Title: Homo sapiens DNA topoisomerase 3-alpha (TOP3A) [Q13472]

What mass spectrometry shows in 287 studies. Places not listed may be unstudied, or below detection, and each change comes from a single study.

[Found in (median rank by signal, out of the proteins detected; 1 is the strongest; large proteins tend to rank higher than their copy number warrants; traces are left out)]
  OCI-Ly1 cells; no. 2200 of 7900 (1 study)
  KBM-7 cells; no. 2200 of 7500 (1 study)
  T-ALL cells; no. 2300 of 7500 (1 study)
  SEM cells; no. 2600 of 8100 (1 study)
  D283 Med cells; no. 2800 of 9600 (1 study)
  1321N1 cells; no. 3100 of 11000 (1 study)
  Huh7 cells (Homo sapiens with SARS coronavirus); no. 2400 of 6500 (1 study)
  LM2 cells; no. 2600 of 7400 (1 study)
  K029A cells; no. 2500 of 6300 (1 study)
  NALM-6 cells; no. 2900 of 8100 (1 study)
  placenta barrier model; no. 2800 of 7000 (1 study)
  MO3.13 cells; no. 1900 of 3100 (1 study)
  KM12 cells; no. 2700 of 6700 (1 study)
  MOLT-4 cells; no. 2500 of 5600 (2 studies, 2000 to 3100)
  WaGa cells (Homo sapiens with Merkel cell polyomavirus); no. 2200 of 4200 (1 study)
  embryonic stem cells; no. 3200 of 9000 (3 studies, 3000 to 4200)
  BT-20 cells; no. 3100 of 8100 (1 study)
  BT-549 cells; no. 3000 of 7200 (2 studies, 2800 to 3200)
  HMC3 cells; no. 3200 of 8100 (2 studies, 2700 to 3700)
  Ishikawa cells; no. 3000 of 6800 (1 study)
  Merkel cell carcinoma xenograft tumor (Homo sapiens with Mus musculus); no. 3800 of 11000 (1 study)
  CD4+ T cells; no. 3200 of 7700 (2 studies, 2400 to 4000)
  MIA PaCa-2 cells; no. 3300 of 7800 (2 studies, 2600 to 4000)
  cancer cell lines; no. 3200 of 7300 (1 study)
  CD8+ CAR-T cells; no. 3000 of 6400 (1 study)
  NCI-H660 cells; no. 3700 of 9500 (1 study)
  osteosarcoma cells; no. 3200 of 7100 (1 study)
  LS180 cells; no. 4000 of 11000 (1 study)
  Flp-In T-REx 293 cells; no. 3600 of 8300 (1 study)
  BLM cells; no. 3500 of 7700 (1 study)
  MDA-MB-231 cells; no. 3300 of 6800 (8 studies, middle half 2200 to 4100)
  NCI-H1975 cells; no. 3600 of 7900 (1 study)
  Huh7 cells (Homo sapiens with Severe acute respiratory syndrome coronavirus 2); no. 3500 of 7600 (1 study)
  hESC-derived organoids; no. 3500 of 7200 (1 study)
  TEX cells; no. 3400 of 6800 (1 study)
  22Rv1 cells; no. 3400 of 6700 (3 studies, 2900 to 4000)
  MDA-MB-468 cells; no. 4300 of 11000 (1 study)
  SK-MEL-147 cells; no. 3700 of 8000 (1 study)
  SK-MEL-2 cells; no. 3700 of 8000 (1 study)
  SK-MEL-28 cells; no. 4400 of 11000 (1 study)
  skeletal muscle; no. 3000 of 5100 (1 study)
  iPSC-derived cardiomyocytes; no. 3900 of 8500 (2 studies, 3800 to 4000)
  embryoid bodies; no. 3600 of 7200 (1 study)
  giant cell tumor of bone cells; no. 3600 of 7000 (1 study)
  RC-K8 cells; no. 3800 of 7800 (1 study)
  HT-1080 cells; no. 3900 of 8500 (2 studies, 3900 to 4000)
  foreskin fibroblasts; no. 4000 of 9000 (1 study)
  293T cells; no. 3700 of 7600 (1 study)
  OV231 cells; no. 3600 of 7200 (1 study)
  MM.1S cells; no. 3600 of 7000 (3 studies, 3400 to 4600)
  OV81.2 cells; no. 3600 of 7200 (1 study)
  293T cells (Homo sapiens with Severe acute respiratory syndrome coronavirus 2); no. 3800 of 7600 (1 study)
  HCT-15 cells; no. 3200 of 5400 (1 study)
  induced pluripotent stem cells; no. 3800 of 7800 (11 studies, middle half 3500 to 4600)
  MEL202 R625G-DEG cells; no. 3900 of 7900 (1 study)
  PANC-1 cells; no. 4000 of 8500 (2 studies, 2700 to 5300)
  HLE-B3 cells; no. 3000 of 4600 (1 study)
  lymphoma cell lines; no. 4200 of 9100 (1 study)
  HCT116 cells; no. 3600 of 6700 (11 studies, middle half 3300 to 4300)
  T2 cells; no. 3100 of 4700 (1 study)
  cervical squamous cell carcinoma cells; no. 3600 of 6300 (1 study)
  Ewing sarcoma xenograft tumors (Homo sapiens with Mus musculus); no. 3300 of 5600 (1 study)
  prostate cancer cells; no. 4400 of 9600 (1 study)
  A673 cells; no. 3600 of 6300 (1 study)
  U1 cells (Homo sapiens with Human immunodeficiency virus 1); no. 3600 of 6400 (1 study)
  Huh7 cells (Homo sapiens with MERS coronavirus); no. 3700 of 6900 (1 study)
  T cells; no. 3000 of 4400 (1 study)
  K562 cells; no. 3900 of 7300 (13 studies, middle half 2200 to 4700)
  NCI-H2030 cells; no. 4100 of 7900 (1 study)
  KYSE-270 cells; no. 4200 of 8300 (1 study)
  SK-N-BE(2) cells (Homo sapiens with Human alphaherpesvirus 3); no. 3400 of 5600 (1 study)
  T47D cells; no. 3800 of 6900 (1 study)
  NB1 cells; no. 4200 of 8300 (2 studies, 3300 to 5100)
  AC16 cells; no. 3700 of 6500 (2 studies, 3300 to 4200)
  HCCLM3 cells; no. 3600 of 5800 (1 study)
  BT-474 cells; no. 4200 of 8000 (2 studies, 3300 to 5100)
  Jurkat cells; no. 4000 of 7100 (10 studies, middle half 3400 to 4300)
  Huh7 cells; no. 4100 of 7500 (6 studies, 3500 to 4700)
  SK-MEL-239 cells; no. 3300 of 4700 (1 study)
  PNT1A cells; no. 3500 of 5300 (1 study)
  fibroblasts; no. 4200 of 7600 (1 study)
  PEO1 cells; no. 3800 of 6300 (1 study)
  U937 cells; no. 3900 of 6400 (3 studies, 2000 to 4100)
  LPS141 cells; no. 4400 of 8200 (1 study)
  THP-1 cells; no. 3800 of 6300 (2 studies, 3300 to 4300)
  MCF-7 cells; no. 4200 of 7600 (9 studies, middle half 4000 to 4500)
  CD34+ hematopoietic stem/progenitor cells; no. 4100 of 7000 (1 study)
  LNCaP AI cells; no. 4000 of 6700 (1 study)
  HAP1 cells; no. 4100 of 7100 (9 studies, middle half 3300 to 4200)
  A375 cells; no. 4400 of 8000 (3 studies, 2800 to 4400)
  SH-SY5Y cells; no. 4500 of 8600 (8 studies, middle half 3800 to 4900)
  SaOS-2 cells; no. 4100 of 7000 (1 study)
  CD4+ CAR-T cells; no. 3500 of 5100 (1 study)
  A549-ACE2 cells; no. 3900 of 6300 (1 study)
  NCI-H1568 cells; no. 4200 of 7200 (1 study)
  U2OS cells; no. 4400 of 7800 (6 studies, 3100 to 5900)
  Caco-2 cells (Homo sapiens with Severe acute respiratory syndrome coronavirus 2); no. 4300 of 7400 (1 study)
  A549 cells (Homo sapiens with Human adenovirus C serotype 5); no. 3700 of 5600 (1 study)
  Caco-2 cells; no. 4300 of 7400 (1 study)
  cultured cancer cells; no. 4600 of 8300 (1 study)
  HEK293 cells; no. 4400 of 7700 (11 studies, middle half 3700 to 4800)
  HEK293T cells; no. 4400 of 7600 (13 studies, middle half 3700 to 4700)
  RKO cells; no. 4300 of 7300 (2 studies, 3900 to 4800)
  HepG2 cells; no. 4500 of 8000 (8 studies, middle half 4000 to 5400)
  Calu-3 cells; no. 4400 of 7400 (1 study)
  PC-3 cells; no. 4300 of 7100 (2 studies, 3500 to 5000)
  vertebra bone marrow; no. 3700 of 5400 (1 study)
  trophectoderm-like cells; no. 4700 of 8600 (1 study)
  LNCaP cells; no. 4500 of 7700 (2 studies, 4400 to 4500)
  A549-ACE2 cells (Homo sapiens with Severe acute respiratory syndrome coronavirus 2); no. 4100 of 6300 (1 study)
  SKOV3-IP1 cells; no. 4100 of 6300 (1 study)
  patient-derived tumoroids; no. 4200 of 6600 (1 study)
  VCaP cells; no. 4100 of 6300 (2 studies, 3600 to 4600)
  MAST109 cells; no. 4800 of 8700 (1 study)
  HUVEC-CS cells; no. 4000 of 5900 (1 study)
  JJN-3 cells; no. 4800 of 8400 (1 study)
  KM12L4a cells; no. 3900 of 5600 (1 study)
  VL-17A cells; no. 4100 of 6100 (1 study)
  SK-N-BE(2) cells; no. 4300 of 6600 (2 studies, 3500 to 5100)
  DU145 cells; no. 4100 of 6000 (1 study)
  Calu-3 cells (Homo sapiens with Severe acute respiratory syndrome coronavirus 2); no. 4600 of 7400 (1 study)
  HEK293 Flp-In cells; no. 4900 of 8400 (1 study)
  HT-29 cells; no. 5100 of 9100 (3 studies, 4300 to 6700)
  Mast97 cells; no. 5000 of 8700 (1 study)
  OCI-AML3 cells; no. 4200 of 6000 (1 study)
  A2780 cells; no. 4700 of 7600 (2 studies, 3900 to 5400)
  HaCaT cells (Homo sapiens with Human alphaherpesvirus 1); no. 4400 of 6600 (1 study)
  bone marrow mesenchymal stem cells; no. 4500 of 7100 (1 study)
  T-REx-293 cells; no. 5100 of 8900 (1 study)
  OVCAR-3 cells; no. 5000 of 8700 (2 studies, 3800 to 6300)
  SU.86.86 cells; no. 4800 of 7900 (1 study)
  HFFF-TERT fibroblasts (Homo sapiens with Human betaherpesvirus 5); no. 4800 of 7800 (1 study)
  A549 cells (Homo sapiens with Influenza A virus); no. 5100 of 8600 (1 study)
  HaCaT cells; no. 5100 of 8400 (3 studies, 3100 to 5300)
  A549 cells; no. 4900 of 7700 (10 studies, middle half 4500 to 5400)
  osteoblasts; no. 4700 of 7100 (1 study)
  melanoma cells; no. 4800 of 7400 (1 study)
  MV4-11 cells; no. 4800 of 7400 (3 studies, 4400 to 5300)
  MelJuSo cells; no. 4600 of 6700 (1 study)
  T24 cells; no. 4900 of 7700 (2 studies, 3800 to 6100)
  SW480 cells; no. 5200 of 8500 (3 studies, 5000 to 5300)
  NCI-H929 cells; no. 5200 of 8500 (1 study)
  KCNR cells; no. 5300 of 8700 (1 study)
  MCF10A cells; no. 5200 of 8300 (2 studies, 4800 to 5600)
  MEG-01 cells; no. 4900 of 7400 (1 study)
  N/TERT-1 keratinocytes; no. 4800 of 6900 (1 study)
  DLD-1 cells; no. 5400 of 8900 (3 studies, 4000 to 5800)
  OPM-2 cells; no. 5200 of 8100 (1 study)
  SW620 cells; no. 5200 of 7900 (1 study)
  DAOY cells; no. 4900 of 7000 (1 study)
  medulloblastoma; no. 5400 of 8200 (1 study)
  medulloblastoma tumor; no. 5400 of 8300 (1 study)
  MD55A3 cells; no. 5300 of 7700 (1 study)
  TT cells; no. 5400 of 8100 (1 study)
  COR-L24 cells; no. 5600 of 8500 (1 study)
  LP-1 cells; no. 5500 of 8100 (1 study)
  LS1034 cells; no. 5500 of 7900 (1 study)
  SNU-C5 cells (Homo sapiens with Escherichia coli); no. 6400 of 9100 (1 study)

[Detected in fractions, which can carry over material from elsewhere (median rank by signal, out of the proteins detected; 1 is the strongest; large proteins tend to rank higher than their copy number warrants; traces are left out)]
  BEL-1 cells, cell surface; no. 380 of 2300 (1 study)
  L363 cells, cell surface; no. 550 of 3000 (1 study)
  RS4;11 cells, cell surface; no. 540 of 2600 (1 study)
  ARH-77 cells, cell surface; no. 540 of 2500 (1 study)
  KOPN-8 cells, cell surface; no. 580 of 2100 (1 study)
  AMO-1 cells, cell surface; no. 870 of 3300 (1 study)
  Huh7 cells, nucleus; no. 1000 of 4200 (1 study)

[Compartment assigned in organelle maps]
  chromatin (UniProt gives mitochondrion); U2OS cells
  nucleus (UniProt gives mitochondrion); NCI-H2009 cells
  mitochondrial matrix; HEK293 cells
  mitochondrion; HEK293 cells

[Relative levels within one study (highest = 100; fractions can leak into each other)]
  BT-549 cells 100, HCC1937 cells 68, HCC1187 cells 66, LCC2 cells 63, down to HCC1954 cells 52
  HCC1419 cells 100, CAL-51 cells 83, T47D cells 80, BT-20 cells 76, down to HCC38 cells 54
  BT-549 cells 100, HCC2157 cells 79, MDA-MB-231 cells 69, MDA-MB-453 cells 67, down to MDA-MB-468 cells 50
  embryoid bodies 100, induced pluripotent stem cells 87, foreskin fibroblasts 43
  RS4;11 cells cell surface 100, BEL-1 cells cell surface 96, KOPN-8 cells cell surface 92
  COG-LL-394h cells 100, MOLT-13 cells 89, 380 cells 76, COG-LL-319h cells 74, down to CCRF-HSB-2 cells 42
  KYSE-270 cells 100, SU.86.86 cells 61, COR-L24 cells 51, TT cells 46
  induced pluripotent stem cells 100, iPSC-derived endothelial cells 15, HUVEC 14
  Jurkat cells 100, BLM cells 88, NCI-H1975 cells 87, SK-MEL-2 cells 80, down to A431 cells 22
  fractions of MDA-MB-231 cells: motile vesicles 100, blebbisomes 44, large extracellular vesicles 23, small extracellular vesicles 13

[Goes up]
  primary B cells isolated from human peripheral blood and cultured | EBV infection (4 days) vs uninfected | 2.4× (n=3)
  primary B cells isolated from human peripheral blood and cultured | EBV infection (7 days) vs uninfected | 2× (n=3)
  primary B cells isolated from human peripheral blood and cultured | EBV infection (14 days) vs uninfected | 1.6× (n=3)
  primary B cells isolated from human peripheral blood and cultured | EBV infection (28 days) vs uninfected | 1.8× (n=3)
  crude chromatin fraction of human HEK293 cells | heat shock vs control | 2.1× (n=3)
  crude chromatin fraction of human HEK293 cells | heat shock followed by recovery vs control | 1.9× (n=3)
  urea-soluble insoluble fraction of human HEK293 cells transfected with huntingtin exon 1 constructs | Httex1 72Q vs Httex1 16Q | 2.9× (n=3)
  human induced pluripotent stem cells 201B7 vs human dermal fibroblasts HDF1388 in culture | iPSC 201B7 vs parental dermal fibroblasts | 3.2× (n=3)
  human K029A melanoma cells | chronic BRAF-inhibitor resistant vs parental, both DMSO-treated | 1.8× (n=3)
  early-stage non-small cell lung cancer tumours | large cell neuroendocrine carcinoma vs adenocarcinoma | 2.1× (n=10)
  human MDA-MB-231 breast cancer cells | CX-5461 (18 h) vs untreated | 1.7× (n=5)
  human PaTu-8902 pancreatic cancer cells | 500 nM brequinar (7 days) vs DMSO | 1.6× (n=3)
  human PaTu-8902 pancreatic cancer cells | 5 uM brequinar (7 days) vs DMSO | 1.3× (n=3)

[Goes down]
  human 1BR3-hTERT immortalized fibroblasts | 6 Gy irradiation (48 h) vs untreated, in PBRM1 knockout cells | 1.8× (n=2)
  human A431 epidermoid carcinoma cells | gefitinib (48 h) vs untreated, both with control siRNA | 1.3× (n=3)
  human A549 cells | PR8 wild-type influenza A virus infection vs mock | quantified only in mock (n=6)
  human A549 lung adenocarcinoma cells | bleomycin (60 ug/mL, 72 h) vs DMSO control | 1.7× (n=5)
  human A673 Ewing sarcoma cells with doxycycline-inducible EWSR1-FLI1 shRNA | doxycycline-induced EWSR1-FLI1 knockdown vs untreated | 1.6× (n=3)
  human BT474 breast cancer cells | 20 µM E2 vs untreated | 1.6× (n=4)
  10-week cortical organoids differentiated from human induced pluripotent stem cells vs human induced pluripotent stem cells (UCLiOO017-A-1 line) | cortical organoids (IDMA medium) vs undifferentiated iPSCs | quantified only in iPSC (n=3)
  human neural stem cells differentiated in culture for 14 days vs human neural stem cells in culture | 14 days of differentiation (PBS) vs undifferentiated | 3.8× (n=3)
  embryoid bodies differentiated from human HS980 embryonic stem cells vs human HS980 embryonic stem cells | embryoid body differentiation vs undifferentiated stem cells | 1.3× (n=3)
  FACS-sorted erythroid cells from in vitro differentiation of human CD34+ hematopoietic stem and progenitor cells | orthochromatic stage vs polychromatophilic stage | 2.7× (n=4)
  human EW-1 Ewing sarcoma cells with doxycycline-inducible EWSR1-FLI1 shRNA | doxycycline-induced EWSR1-FLI1 knockdown vs untreated | 1.6× (n=3)
  human EW-7 Ewing sarcoma cells with doxycycline-inducible EWSR1-FLI1 shRNA | doxycycline-induced EWSR1-FLI1 knockdown vs untreated | 1.7× (n=3)
  human HCC827 lung adenocarcinoma cells | gefitinib-resistant HCC827/GR vs parental HCC827 | 2× (n=3)
  human HCT116 cells | indisulam (24 h) vs DMSO | 1.8× (n=6)
  human HEK293 cells | FLAG-UPF3A overexpression vs wild type | quantified only in wild type (n=4)
  mitochondria isolated from human HEK293 cells | GTPBP8 knockout vs wild type | 2.5× (n=3)
  human HEK293T cells | chronic heat stress 39 °C for 4 days vs 37 °C, Hsp90α knockout | 1.7× (n=3)
  human HEK293T cells | chronic heat stress 39 °C for 4 days vs 37 °C, Hsp90β knockout | 1.8× (n=3)
  human HT29 colorectal cancer cells | PHD2 and GSTP1 double knockout vs control | 1.7× (n=3)
  human Huh7.5 hepatoma cells transduced with lentivirus | Zika virus infection vs mock, in empty-vector control cells | 2× (n=4)
  NP-40-insoluble fraction of human IMR90 lung fibroblasts | replicative senescent vs proliferative | 1.6× (n=4)
  NP-40-insoluble fraction of human IMR90 lung fibroblasts | replicative senescent vs proliferative, both ATP-supplemented | 1.6× (n=4)
  proliferative early-passage human IMR90 lung fibroblasts | Inflachromene (5 days) vs untreated | 2.2× (n=3)
  proliferative early-passage human IMR90 lung fibroblasts | DMAG-17 (3 days) vs untreated | 1.7× (n=3)
  proliferative early-passage human IMR90 lung fibroblasts | serum starvation (0.01% FBS, 1 day) vs complete medium | 2.1× (n=3)
  induced hepatocytes differentiated from human iPSCs in culture vs human induced pluripotent stem cells | induced hepatocytes vs iPSCs, both control | 2× (n=5)
  H9 human embryonic stem cells differentiating into induced neurons by NGN2 induction | day 4 vs day 0 of neuronal differentiation | 1.4× (n=2)
  H9 human embryonic stem cells differentiating into induced neurons by NGN2 induction | day 6 vs day 0 of neuronal differentiation | 1.4× (n=2)
  H9 human embryonic stem cells differentiating into induced neurons by NGN2 induction | day 8 vs day 0 of neuronal differentiation | 1.8× (n=2)
  H9 human embryonic stem cells differentiating into induced neurons by NGN2 induction | day 10 vs day 0 of neuronal differentiation | 1.7× (n=2)
  H9 human embryonic stem cells differentiating into induced neurons by NGN2 induction | day 12 vs day 0 of neuronal differentiation | 1.8× (n=2)
  human iPSC-derived cells carrying doxycycline-inducible NGN2, cultured feeder-free | day 7 of neuronal induction vs undifferentiated iPSCs | 4.6× (n=3)
  human iPSC-derived cells carrying doxycycline-inducible NGN2, cultured feeder-free | day 14 of neuronal induction vs undifferentiated iPSCs | 2.6× (n=3)
  human iPSC-derived endothelial cells vs human induced pluripotent stem cells | iPSC-derived endothelial cells (day 21) vs undifferentiated iPSCs | 6.4× (n=3)
  human induced pluripotent stem cells differentiated into keratinocytes in culture | day 17 of differentiation vs day 0 | 2.1× (n=5)
  human KOLF2.1J iPSCs differentiated into neurons in culture | day 7 of neuronal differentiation vs undifferentiated iPSCs | 4.6× (n=5)
  human KOLF2.1J iPSCs differentiated into neurons in culture | day 10 of neuronal differentiation vs undifferentiated iPSCs | 4.2× (n=5)
  human KOLF2.1J iPSCs differentiated into neurons in culture | day 14 of neuronal differentiation vs undifferentiated iPSCs | 8.2× (n=5)
  human KOLF2.1J iPSCs differentiated into neurons in culture | day 21 of neuronal differentiation vs undifferentiated iPSCs | 4.6× (n=5)
  human Ff-I01 iPSCs differentiated into hepatocyte-like cells in 2D culture | day 4 of differentiation vs day 0 iPSCs | 2.1× (n=2)
  human Ff-I01 iPSCs differentiated into hepatocyte-like cells in 2D culture | day 7 of differentiation vs day 0 iPSCs | 1.4× (n=3)
  human Ff-I01 iPSCs differentiated into hepatocyte-like cells in 2D culture | day 11 of differentiation vs day 0 iPSCs | 1.9× (n=3)
  human Ff-I01 iPSCs differentiated into hepatocyte-like cells in 2D culture | day 13 of differentiation vs day 0 iPSCs | 2.5× (n=3)
  human Ff-I01 iPSCs differentiated into hepatocyte-like cells in 2D culture | day 21 of differentiation vs day 0 iPSCs | 2.1× (n=3)
  NP-40-soluble proteins of human K562 cells | heat shock (0 h recovery) vs mock shock | 1.8× (n=3)
  NP-40-soluble proteins of human K562 cells | heat shock (1 h recovery) vs mock shock | 1.6× (n=3)
  NP-40-soluble proteins of human K562 cells | heat shock (2 h recovery) vs mock shock | 1.4× (n=3)
  immortalized human KM155C25 skeletal muscle satellite cells | differentiation day 1 (24 h) vs proliferating myoblasts (day -1) | 1.4× (n=3)
  human LNCaP cells grown in charcoal-stripped serum medium | 10 nM R1881 vs ethanol vehicle | 2.4× (n=3)
  human LNCaP cells | compound T (48 h) vs DMSO | 1.5× (n=3)
  human MCF7 breast cancer cells | STARD7 shRNA knockdown vs control shRNA | 1.9× (n=3)
  human MDA-MB-231 breast cancer cells | palbociclib (7 days) vs DMSO, in serum-containing medium | 2× (n=2)
  human MDA-MB-231 breast cancer cells | palbociclib (7 days) vs DMSO, serum-free medium for the last 24 h | 1.7× (n=3)
  human MDA-MB-231 triple-negative breast cancer cells | radioresistant vs parental (radiosensitive) | 2.1× (n=3)
  human MM.1S multiple myeloma cells | palbociclib (24 h) vs DMSO | 1.5× (n=2)
  human MM.1S multiple myeloma cells | YKL-06-102 (24 h) vs DMSO | 1.4× (n=2)
  human MM.1S multiple myeloma cells | E14 (1 µM, 18 h) vs DMSO | 1.6× (n=4)
  human MO3.13 oligodendroglial cell line | PMA vs untreated | 1.6× (n=3)
  human OMM2.5 uveal melanoma cells expressing Cas9 with a doxycycline-inducible CDS2 sgRNA | doxycycline-induced CDS2 knockout vs DMSO vehicle | 1.6× (n=3)
  human PANC-1 pancreatic cancer cells | RMC-7977 (24 h) vs DMSO | 1.5× (n=3)
  human PANC-1 pancreatic cancer cells | RMC-7977 (168 h) vs DMSO | 1.6× (n=3)
  pancreatic cells differentiated in vitro from human embryonic stem cell line HUES8 | day 59 duct-like organoids vs day 13 pancreatic progenitors | 1.6× (n=3)
  human PC3 cells | compound T (48 h) vs DMSO | 2× (n=3)
  human SH-SY5Y neuroblastoma cells | FT671 vs DMSO, undifferentiated | 2.5× (n=3)
  human SH-SY5Y neuroblastoma cells | retinoic acid then retinoic acid plus TPA in 3% FBS for 6 days vs undifferentiated | 3.1× (n=3)
  human SH-SY5Y neuroblastoma cells | differentiation for 10 days vs undifferentiated, wild type | 3.6× (n=3)
  human SW1222 colorectal cancer cells | hypoxia vs normoxia, both at pH 6.4 | 1.5× (n=3)
  PMA-differentiated human THP-1 macrophages vs human THP-1 cells | PMA-differentiated M0 macrophages vs undifferentiated THP-1 monocytes | 1.8× (n=3)
  human U2OS osteosarcoma cells | Nutlin-3a (24 h) vs DMSO, in parental cells | 1.8× (n=10)
  primary human umbilical vein endothelial cells (HUVEC) | 1 mM glyoxal (48 h) vs untreated | 1.8× (n=4)
  human WaGa Merkel cell carcinoma cells | TA shRNA knockdown vs no knockdown, both with doxycycline for 9 days | 2.2× (n=3)

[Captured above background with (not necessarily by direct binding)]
  co-immunoprecipitates from transfected human cells | IL-23alpha co-IP vs empty vector, both UV-irradiated | 2.4× (n=3)
  anti-HA pull-downs from human cultured cells arrested in mitosis with nocodazole and treated with BI-2536 | PLK1-3HA pull-down vs control pull-down | 4.6× (n=6)
  biotinylated DNA pull-downs from nuclear extracts of human glioblastoma stem cells | IQGAP3 promoter region 1 DNA pull-down vs control pull-down | 43× (n=2)
  biotinylated DNA pull-downs from nuclear extracts of human glioblastoma stem cells | IQGAP3 promoter region 2 DNA pull-down vs control pull-down | 39× (n=2)
  chromatin immunoprecipitates from doxycycline-induced human H9-TCF7L1 embryonic stem cells | anti-FLAG (FLAG-TCF7L1) pull-down vs IgG control | quantified only in FLAG-TCF7L1 (n=3)
  anti-HA pull-downs from formaldehyde-crosslinked human HAP1 cells | SRBD1-HA pull-down vs parental cells without HA tag | 2.5× (n=4)
  anti-Strep pull-downs from human HEK293 Flp-In T-REx cells inducibly expressing SH-tagged bait | SH-SZT2 pull-down (starved) vs SH-GFP pull-down | quantified only in SZT2 starved (n=6)
  streptavidin pull-downs of biotinylated proteins from mitochondria of human HEK293 Flp-In T-REx cells expressing BirA* fusions | GTPBP8-BirA* vs mitochondrial targeting sequence-BirA* control | 3.7× (n=3)
  streptavidin pull-downs of biotinylated proteins from mitochondria of human HEK293 Flp-In T-REx cells expressing BirA* fusions | GTPBP8 S124A-BirA* vs mitochondrial targeting sequence-BirA* control | 3.5× (n=3)
  GFP-Trap pull-downs from nuclear-enriched extracts of human HEK293 Flp-In T-REx cells | eGFP-FAN1 pull-down vs parental cells without GFP-FAN1 | quantified only in eGFP-FAN1 bait (n=4)
  streptavidin pull-downs of biotinylated proteins from human HEK293T cells | C-terminal BirA-PAX3-FOXO1 proximity labelling vs BirA alone | quantified only in C-BirA PAX3-FOXO1 (n=4)
  anti-FLAG pull-downs from human HEK293T cells | RPS18-9xFLAG pull-down vs parental HEK293T pull-down | quantified only in RPS18 bait (n=4)
  lysates of interferon-treated, differentiated HBV-replicating HepG2H1.3 cells, pulled down with streptavidin beads | single-stranded DNA oligomer 033 pull-down vs beads only | 4.4× (n=4)
  lysates of interferon-treated, differentiated HBV-replicating HepG2H1.3 cells, pulled down with streptavidin beads | single-stranded DNA oligomer 034 pull-down vs beads only | 7.8× (n=4)
  lysates of interferon-treated, differentiated HBV-replicating HepG2H1.3 cells, pulled down with streptavidin beads | single-stranded DNA oligomer 035 pull-down vs beads only | 3.2× (n=4)
  ChIP pull-downs of crosslinked chromatin from human Jurkat cells | MYB ChIP vs IgG ChIP, both DMSO-treated | 9.2× (n=4)
  SMANTIS antisense-oligonucleotide pull-downs from UV-crosslinked human THP-1 monocytic cells | SMANTIS pulldown in NTC cells vs SMANTIS knockout cells | 2.7× (n=4)
  BioID proximity-labelled proteins from human T-REx HEK293 cells | Env BioID vs negative control | 8.7× (n=4)
  streptavidin pull-downs of biotinylated proteins from human U-2 OS cells expressing TurboID-RPA2-mCherry-Cry2 vs streptavidin pull-downs of biotinylated proteins from human U-2 OS cells expressing TurboID-mCherry-Cry2 | TurboID-RPA2 with blue light vs TurboID-mCherry-Cry2 with blue light | 3.9× (n=6, technical repeats)

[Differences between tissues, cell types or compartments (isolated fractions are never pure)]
  Homo sapiens CD4+ T cells | membrane/organelle fraction vs cytosol, resting cells | 2.9× higher (n=3)
  Homo sapiens | foreskin fibroblasts vs H9 embryonic stem cells | 1.5× lower (n=3)
  Homo sapiens HEK293F cells | nuclear fraction vs cytoplasmic fraction | 3.4× higher (n=4)
  Homo sapiens | HUVECs vs iPSCs | 7.1× lower (n=3)
  extracellular vesicles from human MDA-MB-231 breast cancer cells | MoVes vs small EVs | 7.8× higher (n=3)
  human neural stem cells | nucleus vs whole cell input | 1.8× higher (n=4)
  human neural stem cells | nucleus vs cytosol | 1.7× higher (n=4)

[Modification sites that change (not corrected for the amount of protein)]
  K924 acetylation (Q13472): human HAP1 cells | HDAC3 knockout with catalytically inactive HDAC3 vs wild type | 1.5× higher (n=3)
  S971 phosphorylation (Q13472): human BL-2 Burkitt lymphoma cells | 30 min anti-IgM stimulation vs unstimulated, both with DMSO solvent | 1.6× higher (n=2)
  S971 phosphorylation (Q13472): human PANC-1 pancreatic carcinoma cells | vvDD-IL2 vaccinia virus infection vs mock | 1.4× higher (n=4)
  S971 phosphorylation (Q13472): human retinal pigment epithelial cells | okadaic acid vs untreated | 2.4× higher (n=3)
  S972 phosphorylation (Q13472): human RPE-1 retinal pigment epithelial cells | DYRK1A(WT)-SFB overexpression vs parental | 2.1× lower (n=4)
  S972 phosphorylation (Q13472): human RPE-1 retinal pigment epithelial cells | kinase-dead DYRK1A(K188R)-SFB vs wild-type DYRK1A-SFB overexpression | 2× higher (n=4)